Homo sapiens NDUFA12 (NADH dehydrogenase [ubiquinone] 1 alpha subcomplex subunit 12) (entries 1 to 297 of 892)

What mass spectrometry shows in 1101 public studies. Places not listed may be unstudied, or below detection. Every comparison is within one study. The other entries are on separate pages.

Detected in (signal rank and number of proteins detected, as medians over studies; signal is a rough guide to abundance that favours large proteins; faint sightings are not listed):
- interventricular septum | rank 230 of 5400 (1 study)
- left ventricle | rank 250 of 5000 (5 studies, 230 to 300)
- CA1 region of hippocampus | rank 290 of 5300 (1 study)
- entorhinal cortex | rank 310 of 4800 (1 study)
- right atrium | rank 330 of 5200 (2 studies, 310 to 350)
- left atrium | rank 350 of 5300 (1 study)
- right ventricle myocardium | rank 260 of 2600 (1 study)
- heart left ventricle | rank 300 of 3100 (5 studies, 200 to 520)
- perirhinal cortex | rank 370 of 4900 (1 study)
- left ventricle myocardium | rank 280 of 2700 (3 studies, 110 to 360)
- heart | rank 280 of 2400 (6 studies, 160 to 870)
- right atrial appendage | rank 370 of 3900 (1 study)
- soleus muscle | rank 400 of 4700 (2 studies, 300 to 510)
- neurons | rank 470 of 5800 (1 study)
- HEK293 Flp-In cells | rank 590 of 8400 (1 study)
- bile duct | rank 440 of 4600 (1 study)
- sensorimotor cortex | rank 370 of 3200 (1 study)
- type 1 skeletal muscle fibers | rank 290 of 1900 (1 study)
- double-positive cells | rank 510 of 5800 (1 study)
- left atrial appendage | rank 320 of 2200 (1 study)
- type 2 skeletal muscle fibers | rank 300 of 1900 (1 study)
- jejunal enterocytes | rank 550 of 6200 (1 study)
- amygdala | rank 300 of 1700 (1 study)
- myocardium | rank 390 of 2800 (1 study)
- telencephalic organoids | rank 580 of 5900 (1 study)
- occipital cortex | rank 490 of 3800 (1 study)
- parietal cortex | rank 480 of 3700 (1 study)
- skin tumor | rank 650 of 6500 (1 study)
- skeletal muscle | rank 380 of 2100 (16 studies, middle half 320 to 460)
- mobilized peripheral blood CD34+ cells | rank 790 of 8300 (1 study)
- middle temporal gyrus | rank 500 of 3200 (1 study)
- prostate tumor orthograft (Homo sapiens with Mus musculus) | rank 480 of 3000 (1 study)
- kidney cortex | rank 600 of 4600 (2 studies, 590 to 610)
- motor cortex | rank 520 of 3000 (1 study)
- iPSC-derived dopaminergic neurons | rank 900 of 8800 (1 study)
- cerebral cortex | rank 720 of 5500 (5 studies, 300 to 1200)
- leukemic stem/progenitor cells | rank 870 of 7800 (1 study)
- craniopharyngioma | rank 590 of 3600 (1 study)
- prefrontal cortex | rank 710 of 5000 (2 studies, 490 to 930)
- brainstem | rank 640 of 4000 (1 study)
- cerebellum | rank 650 of 3700 (5 studies, 300 to 1300)
- temporal cortex | rank 750 of 4800 (2 studies, 510 to 980)
- temporal lobe | rank 670 of 3800 (1 study)
- hippocampus | rank 720 of 4100 (4 studies, 320 to 920)
- premotor cortex | rank 700 of 3700 (1 study)
- Merkel cell carcinoma xenograft tumor (Homo sapiens with Mus musculus) | rank 1200 of 11000 (1 study)
- Purkinje cells | rank 690 of 3400 (1 study)
- SK-N-BE(2)-C cells | rank 820 of 4700 (1 study)
- astrocytes (Homo sapiens with Human immunodeficiency virus 1 with Severe acute respiratory syndrome coronavirus 2) | rank 900 of 5600 (1 study)
- KCNR cells | rank 1100 of 8700 (1 study)
- BLM cells | rank 1100 of 7700 (1 study)
- skeletal muscle fibers | rank 590 of 2300 (6 studies, 400 to 1300)
- Flp-In 293 cells | rank 1100 of 7700 (1 study)
- iPSC-derived cardiomyocytes | rank 960 of 6000 (7 studies, 360 to 2400)
- cardiac organoids | rank 920 of 5200 (2 studies, 600 to 1200)
- substantia nigra | rank 730 of 3200 (4 studies, 630 to 1000)
- kidney | rank 720 of 3100 (8 studies, middle half 540 to 940)
- NBL-S cells | rank 810 of 3900 (1 study)
- jejunal mucosa | rank 1000 of 6400 (1 study)
- duodenum | rank 500 of 1500 (1 study)
- hippocampal graft (Homo sapiens with Mus musculus) | rank 1100 of 7600 (1 study)
- NUGC-4 cells | rank 630 of 2300 (1 study)
- white matter | rank 730 of 3100 (4 studies, 440 to 1200)
- astrocytes (Homo sapiens with Severe acute respiratory syndrome coronavirus 2) | rank 990 of 5600 (1 study)
- primary hepatocytes | rank 950 of 4900 (3 studies, 780 to 1100)
- cerebellar cortex | rank 530 of 1500 (1 study)
- MAST109 cells | rank 1300 of 8700 (1 study)
- meninges | rank 680 of 2400 (1 study)
- LP-1 cells | rank 1300 of 8100 (1 study)
- frontal cortex | rank 840 of 3700 (5 studies, 720 to 990)
- prostate cancer organoids | rank 1200 of 7100 (1 study)
- bone marrow plasma cells | rank 980 of 4900 (2 studies, 470 to 1500)
- cultured adipocytes | rank 1100 of 6000 (1 study)
- pheochromocytoma cells | rank 850 of 3600 (1 study)
- anterior lens capsule | rank 1100 of 5500 (1 study)
- adrenal gland | rank 1200 of 6300 (3 studies, 950 to 2400)
- Mast97 cells | rank 1400 of 8700 (1 study)
- occipital artery | rank 950 of 4200 (1 study)
- retina | rank 940 of 4100 (2 studies, 890 to 990)
- PSN1 cells | rank 1400 of 8900 (1 study)
- limbal epithelial stem cells | rank 950 of 4100 (1 study)
- muscle-tendon tissue | rank 830 of 3000 (1 study)
- astrocytes | rank 1100 of 5600 (1 study)
- SaOS-2 cells | rank 1100 of 5400 (2 studies, 580 to 1700)
- CD4+ T cells | rank 1400 of 7700 (3 studies, 590 to 1800)
- skin organoid epidermis | rank 1300 of 7100 (1 study)
- iPSC-derived cardioids | rank 1100 of 4600 (1 study)
- NCI-H1975 cells | rank 1400 of 7900 (1 study)
- tonsil | rank 1100 of 5000 (1 study)
- cholangiocytes | rank 1400 of 7500 (1 study)
- skeletal muscle myotubes | rank 980 of 3600 (1 study)
- valve interstitial cells | rank 1400 of 7600 (1 study)
- OPM-2 cells | rank 1500 of 8100 (1 study)
- kidney tubulointerstitium | rank 1400 of 6800 (1 study)
- SK-MEL-147 cells | rank 1500 of 8000 (1 study)
- kidney tubules | rank 1200 of 5000 (1 study)
- CD4+ CAR-T cells | rank 1200 of 5100 (1 study)
- thoracic aorta | rank 1400 of 6800 (1 study)
- giant cell tumor of bone cells | rank 1400 of 7000 (1 study)
- iPSC-derived neurons | rank 1400 of 6800 (6 studies, 810 to 2400)
- AML blasts | rank 1300 of 5800 (2 studies, 920 to 1700)
- kidney endothelial cells | rank 1600 of 8500 (1 study)
- Huh1 cells | rank 1400 of 5900 (2 studies, 1300 to 1400)
- liver sinusoidal endothelial cells | rank 1500 of 6800 (1 study)
- glioblastoma primary cells | rank 1000 of 3200 (1 study)
- iPSC-derived endothelial cells | rank 1500 of 6700 (1 study)
- lung endothelial cells | rank 1600 of 8500 (1 study)
- HepAD38 cells | rank 1200 of 4400 (1 study)
- CuFi-5 cells | rank 1100 of 3700 (1 study)
- N/TERT-1 keratinocytes | rank 1500 of 6900 (1 study)
- high-grade glioma | rank 1200 of 4600 (1 study)
- HSC-6 cells | rank 1000 of 3200 (1 study)
- osteoblasts | rank 1500 of 7100 (1 study)
- intestinal organoid monolayers (Homo sapiens with microbial community) | rank 1500 of 6300 (1 study)
- low-grade serous ovarian carcinoma cell lines | rank 1400 of 5500 (1 study)
- colon | rank 1200 of 4400 (7 studies, 1000 to 2700)
- A549 cells (Homo sapiens with Simian adenovirus Y25 with Severe acute respiratory syndrome coronavirus 2) | rank 1500 of 6400 (1 study)
- bone marrow mesenchymal stem cells | rank 1600 of 7100 (1 study)
- rectal cancer | rank 1200 of 4000 (1 study)
- MKN45 cells | rank 940 of 2400 (1 study)
- MEG-01 cells | rank 1600 of 7300 (2 studies, 1200 to 2000)
- jejunal enteroids | rank 1600 of 6700 (1 study)
- peripheral blood leukocytes | rank 1200 of 4100 (1 study)
- AMO-1 cells | rank 1400 of 5300 (1 study)
- osteosarcoma cells | rank 1600 of 7100 (1 study)
- MV4-11 cells | rank 1500 of 6300 (6 studies, 910 to 2600)
- NCI-H292 cells | rank 1500 of 6000 (1 study)
- iPSC-derived microglia | rank 1600 of 6500 (3 studies, 1200 to 3400)
- synovial membrane | rank 1600 of 7000 (1 study)
- olfactory bulb | rank 1100 of 3000 (2 studies, 940 to 1200)
- fibroblasts (Homo sapiens with Human betaherpesvirus 5) | rank 1600 of 6900 (1 study)
- SK-MEL-28 cells | rank 1600 of 7000 (2 studies, 1400 to 1900)
- iPSC-derived macrophages | rank 1400 of 5300 (3 studies, 550 to 1900)
- MOLM-13 cells | rank 1500 of 5800 (3 studies, 920 to 2500)
- brain endothelial cells | rank 1800 of 8500 (1 study)
- MCF10A cells | rank 1500 of 5600 (9 studies, middle half 1300 to 1500)
- adipocytes | rank 1200 of 3700 (2 studies, 1100 to 1300)
- glioblastoma cells | rank 1600 of 6400 (5 studies, 1100 to 3000)
- temporal artery | rank 1300 of 4200 (1 study)
- HMC3 cells | rank 1800 of 8100 (2 studies, 1100 to 2500)
- sperm | rank 1300 of 4000 (7 studies, 860 to 2300)
- CD8+ T cells | rank 990 of 2400 (2 studies, 710 to 1300)
- NB1 cells | rank 1900 of 8300 (2 studies, 1500 to 2300)
- D283 Med cells | rank 2000 of 9600 (1 study)
- liver metastasis | rank 1700 of 7000 (1 study)
- HepG2 cells | rank 1600 of 6200 (19 studies, middle half 1200 to 1900)
- liver endothelial cells | rank 1900 of 8400 (1 study)
- colon goblet cells | rank 1700 of 6800 (1 study)
- BT40 cells | rank 1400 of 4600 (1 study)
- pericytes (Homo sapiens with Severe acute respiratory syndrome coronavirus 2) | rank 1700 of 6500 (1 study)
- hepatocytes | rank 1200 of 3500 (7 studies, 810 to 1700)
- BT12 cells | rank 1000 of 2400 (1 study)
- A549-ACE2 cells (Homo sapiens with Severe acute respiratory syndrome coronavirus 2) | rank 1600 of 5700 (3 studies, 1500 to 2900)
- organotypic epidermis | rank 1700 of 6700 (1 study)
- induced neurons | rank 1700 of 6700 (4 studies, 1600 to 3500)
- endothelial colony forming cells | rank 1900 of 8300 (1 study)
- breast tumor | rank 1400 of 4600 (3 studies, 630 to 3100)
- visceral adipose tissue | rank 1000 of 2300 (1 study)
- SK-N-BE(2) cells | rank 1700 of 6600 (2 studies, 1000 to 2400)
- aortic endothelial cells | rank 2000 of 8600 (1 study)
- subcutaneous adipose tissue | rank 1400 of 3900 (3 studies, 1000 to 1500)
- DKFZ-BT66 cells | rank 1600 of 5700 (1 study)
- 22Rv1 cells | rank 1600 of 5200 (7 studies, 1400 to 3000)
- Huh7 cells | rank 1800 of 7200 (11 studies, middle half 1700 to 2400)
- intermediate monocytes | rank 1400 of 4100 (1 study)
- cancer-associated fibroblasts | rank 1800 of 6700 (2 studies, 1600 to 2000)
- iPSC-derived midbrain dopaminergic neurons | rank 1800 of 6800 (2 studies, 1500 to 2100)
- medulloblastoma tumor | rank 2000 of 8300 (1 study)
- medulloblastoma | rank 1900 of 7700 (2 studies, 1900 to 2000)
- nasal epithelium ALI culture (Homo sapiens with Severe acute respiratory syndrome coronavirus 2) | rank 1500 of 4300 (1 study)
- PeTa cells | rank 1300 of 3700 (1 study)
- brain | rank 1500 of 4700 (5 studies, 400 to 2000)
- hCMEC/D3 cells | rank 1600 of 5500 (2 studies, 1600 to 1700)
- memory T cells | rank 1700 of 5500 (1 study)
- pericytes (Homo sapiens with Human immunodeficiency virus 1 with Severe acute respiratory syndrome coronavirus 2) | rank 1800 of 6500 (1 study)
- A673 cells | rank 1700 of 5900 (2 studies, 620 to 2800)
- KM12C cells | rank 1800 of 6800 (1 study)
- liver | rank 1600 of 4700 (19 studies, middle half 1200 to 1600)
- HaCaT cells | rank 1800 of 6600 (5 studies, 190 to 3900)
- T-REx-293 cells | rank 1900 of 7100 (2 studies, 1800 to 2000)
- cardiac endothelial cells | rank 2100 of 8400 (1 study)
- pancreas | rank 1400 of 3600 (6 studies, 610 to 2600)
- pancreatic cancer cells | rank 1800 of 6300 (3 studies, 1100 to 2500)
- MOLT-4 cells | rank 1800 of 6100 (1 study)
- iPSC-derived astrocytes | rank 1900 of 6800 (4 studies, 1100 to 3300)
- Caco-2 cells | rank 1800 of 6000 (4 studies, 1200 to 2700)
- Calu-3 cells | rank 2000 of 7400 (2 studies, 1500 to 2400)
- naive T cells | rank 1700 of 5400 (1 study)
- VCaP cells | rank 1800 of 6300 (2 studies, 1400 to 2200)
- Huh7 cells (Homo sapiens with Severe acute respiratory syndrome coronavirus 2) | rank 1800 of 5900 (2 studies, 1600 to 1900)
- conventional CD4+ T cells | rank 1300 of 3000 (1 study)
- Ewing sarcoma cells | rank 2000 of 7300 (1 study)
- blood outgrowth endothelial cells | rank 2100 of 8300 (1 study)
- 293T cells (Homo sapiens with Severe acute respiratory syndrome coronavirus 2) | rank 2000 of 7600 (1 study)
- meningioma | rank 1100 of 2100 (1 study)
- colorectal tumor | rank 1800 of 6100 (3 studies, 1700 to 4100)
- exocrine pancreas | rank 1800 of 5800 (2 studies, 1500 to 2000)
- THP-1 cells (Homo sapiens with Semliki Forest virus) | rank 1600 of 4900 (1 study)
- peripheral blood leukemia cells | rank 1800 of 5600 (3 studies, 1600 to 2000)
- A549 cells (Homo sapiens with Influenza A virus) | rank 2000 of 7100 (4 studies, 1400 to 5300)
- HBLAK cells | rank 1200 of 2400 (1 study)
- acute myeloid leukemia cells | rank 1500 of 4300 (1 study)
- pancreatic tumor | rank 2100 of 8200 (2 studies, 1800 to 2400)
- HT-1080 cells | rank 1900 of 6600 (4 studies, 1400 to 3600)
- proximal tubular epithelial cells | rank 1900 of 6400 (1 study)
- enteroids | rank 1900 of 6300 (1 study)
- pancreatic islets | rank 1800 of 5800 (2 studies, 1600 to 2000)
- regulatory T cells | rank 1300 of 3100 (1 study)
- placental villi | rank 1400 of 3200 (1 study)
- nasal epithelium ALI culture | rank 1600 of 4300 (1 study)
- dermal lymphatic endothelial cells | rank 1600 of 4600 (1 study)
- colon submucosa/wall | rank 1300 of 3000 (1 study)
- LS180 cells | rank 2500 of 11000 (1 study)
- B cells | rank 1600 of 4400 (2 studies, 810 to 2400)
- retinal pigment epithelium | rank 2100 of 7100 (1 study)
- keratinocytes | rank 1500 of 4000 (5 studies, 1500 to 2200)
- NCI-H660 cells | rank 2400 of 9500 (1 study)
- pancreatic duct-like organoids | rank 1800 of 5200 (2 studies, 1700 to 1800)
- sputum | rank 1200 of 2600 (1 study)
- H441 cells | rank 2100 of 7600 (3 studies, 1200 to 2400)
- A431 cells | rank 2200 of 7900 (3 studies, 1200 to 3900)
- IMR-32 cells | rank 1400 of 3200 (1 study)
- LGG275 astrocytoma cells | rank 1800 of 5300 (1 study)
- KYSE-270 cells | rank 2200 of 8300 (1 study)
- HFF-1 cells | rank 1800 of 5400 (3 studies, 1700 to 2000)
- luminal progenitor cells | rank 1900 of 5800 (1 study)
- THP-1 cells | rank 1800 of 5600 (12 studies, middle half 1800 to 2300)
- intervertebral disc (Homo sapiens with Mycobacterium tuberculosis) | rank 920 of 1400 (1 study)
- pericytes | rank 2000 of 6500 (1 study)
- MD55A3 cells | rank 2200 of 7700 (1 study)
- VL-17A cells | rank 1900 of 6100 (1 study)
- cultured cancer cells | rank 2300 of 8300 (1 study)
- BE(2)-C cells | rank 1800 of 5400 (2 studies, 1600 to 2100)
- CD4+CCR6+ T cells | rank 1800 of 5000 (1 study)
- neural progenitor cells | rank 2100 of 7300 (3 studies, 670 to 2900)
- LPS141 cells | rank 2300 of 8200 (1 study)
- peripheral blood AML blasts | rank 1900 of 5500 (1 study)
- A549-ACE2 cells (Homo sapiens with Severe acute respiratory syndrome-related coronavirus) | rank 1900 of 5700 (1 study)
- glioblastoma tumor | rank 1400 of 3100 (1 study)
- microglia | rank 2100 of 7200 (1 study)
- OVSAHO cells | rank 1800 of 5000 (1 study)
- DKFZ-BT40 cells | rank 1900 of 5600 (1 study)
- SNU-387 cells | rank 2000 of 6300 (2 studies, 1500 to 2500)
- RERF-LC-KJ cells | rank 1400 of 3300 (1 study)
- HEK293 cells | rank 2000 of 6500 (40 studies, middle half 1400 to 2600)
- HUVEC | rank 2000 of 6300 (6 studies, 1000 to 2600)
- teratoma | rank 1500 of 3400 (1 study)
- differentiated neurons | rank 1400 of 3200 (1 study)
- HFE145 cells | rank 1200 of 2400 (1 study)
- cytotrophoblast progenitor cells | rank 1400 of 2900 (1 study)
- SupT1 cells | rank 1200 of 2300 (1 study)
- H1944 cells | rank 1300 of 2700 (1 study)
- A549 cells | rank 2100 of 6500 (22 studies, middle half 1600 to 2800)
- urothelial tumoroids | rank 1600 of 3800 (1 study)
- spleen | rank 1500 of 3200 (1 study)
- SCC-25 cells | rank 1500 of 3300 (1 study)
- iPSC-derived cardiac cells | rank 2100 of 6800 (1 study)
- A549-ACE2 cells | rank 1900 of 5700 (3 studies, 1700 to 2900)
- HK-2 cells | rank 1800 of 4600 (2 studies, 1600 to 1900)
- pelvis bone marrow | rank 1900 of 5500 (1 study)
- stem cell-derived islets | rank 1800 of 4700 (1 study)
- prostate cancer cells | rank 2400 of 8400 (2 studies, 1600 to 3100)
- induced hepatocytes | rank 2000 of 5900 (1 study)
- monocytes | rank 1400 of 2800 (3 studies, 900 to 2700)
- synovial fibroblasts | rank 2000 of 6000 (1 study)
- cardiac microtissue | rank 1500 of 3300 (1 study)
- ChiPS4 cells | rank 1600 of 3900 (1 study)
- CD3+ T cells | rank 1500 of 3100 (1 study)
- HFF-1 cells (Homo sapiens with Human betaherpesvirus 5) | rank 1900 of 5100 (1 study)
- SH-SY5Y cells | rank 2300 of 7500 (13 studies, middle half 2100 to 3000)
- dentate gyrus | rank 1800 of 4900 (1 study)
- TT cells | rank 2400 of 8100 (1 study)
- skin fibroblasts | rank 1800 of 4500 (6 studies, 1200 to 3000)
- esophagus | rank 2000 of 5800 (3 studies, 1900 to 2700)
- LNCaP cells | rank 2100 of 6100 (6 studies, 370 to 2900)
- CD8+ T cell clones | rank 1400 of 2800 (1 study)
- liver spheroids | rank 2000 of 5900 (1 study)
- Expi293F cells | rank 1500 of 3400 (1 study)
- SW620 cells | rank 2200 of 6700 (4 studies, 1700 to 2600)
- Huh7 cells (Homo sapiens with SARS coronavirus) | rank 2100 of 6500 (1 study)
- Huh7 xenograft tumor (Homo sapiens with Mus musculus) | rank 1800 of 4400 (1 study)
- trophectoderm stem cells | rank 1500 of 3000 (1 study)
- HL-60 cells | rank 2000 of 5500 (4 studies, 1300 to 3700)
- LS1034 cells | rank 2400 of 7900 (1 study)
- ARPE-19 cells | rank 2200 of 6600 (2 studies, 1200 to 3200)
- MCF7 and T47D cells | rank 2300 of 7400 (1 study)
- WM239A cells | rank 2300 of 7200 (1 study)
- gastric cancer cell lines | rank 2300 of 7500 (1 study)
- stratum corneum | rank 1600 of 3500 (1 study)
- 293T cells | rank 2000 of 5400 (2 studies, 1900 to 2000)
- oral squamous cell carcinoma | rank 1800 of 4600 (1 study)
- U-87 MG cells | rank 1900 of 5200 (4 studies, 1400 to 2300)
- ovarian tumor | rank 2300 of 7300 (3 studies, 2100 to 2800)
- OV231 cells | rank 2300 of 7200 (1 study)
- cerebral organoids | rank 2200 of 6800 (5 studies, 1500 to 2800)
- epidermal keratinocytes | rank 1600 of 3400 (2 studies, 1500 to 1700)
- gingival fibroblasts (Homo sapiens with Human alphaherpesvirus 1) | rank 2000 of 5200 (1 study)